FYV4 Small ribosomal subunit protein mS41, Saccharomyces cerevisiae

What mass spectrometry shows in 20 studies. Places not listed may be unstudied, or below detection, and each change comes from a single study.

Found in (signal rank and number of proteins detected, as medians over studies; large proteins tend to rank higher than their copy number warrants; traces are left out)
* cultured cells: rank 1900 of 3900 (18 studies, middle half 1300 to 2300)

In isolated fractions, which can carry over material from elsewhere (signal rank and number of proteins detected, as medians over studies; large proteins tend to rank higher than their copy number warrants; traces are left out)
* cultured cells, mitochondria: rank 610 of 3500 (2 studies, 450 to 760)

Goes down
* nitrogen limitation (C/N 30) vs carbon limitation [Saccharomyces cerevisiae chemostat cultures at dilution rate 0.2 per hour]: 1.5x (n=2)
* nitrogen limitation (C/N 50) vs carbon limitation [Saccharomyces cerevisiae chemostat cultures at dilution rate 0.2 per hour]: 1.9x (n=2)
* 10 h vs 0 h in sporulation medium [diploid SK1 budding yeast cells]: 1.7x (n=3)
* 37 °C vs 23 °C in wild type [mitochondria isolated from Saccharomyces cerevisiae YPH499 cells]: 2.1x (n=4)